Title: Mus musculus Alox8, Polyunsaturated fatty acid lipoxygenase ALOX8

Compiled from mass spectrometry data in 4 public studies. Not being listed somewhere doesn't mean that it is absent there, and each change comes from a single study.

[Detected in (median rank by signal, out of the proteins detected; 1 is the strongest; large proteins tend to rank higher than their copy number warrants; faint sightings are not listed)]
paw skin	rank 1500 of 6900 (2 studies, 590 to 2500)

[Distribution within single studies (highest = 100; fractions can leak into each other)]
paw skin 100

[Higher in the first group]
brain of C57BL/6J mice; 4 weeks vs 1 week of age: 2.6-fold (n=9)
paw skin (dermis and epidermis) of C57BL/6J mice; 14-week-old vs 4-week-old females: 2.3-fold (n=4)
back skin of adult mice; imiquimod with vehicle gel vs vehicle gel only: 9.2-fold (n=6)

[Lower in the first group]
back skin of adult mice; zileuton vs vehicle gel, both with imiquimod: 5.5-fold (n=6)
back skin of adult mice; cligosiban vs vehicle gel, both with imiquimod: 6.3-fold (n=6)
back skin of adult mice; anti-IL-17RA antibody vs vehicle gel, both with imiquimod: 4.6-fold (n=6)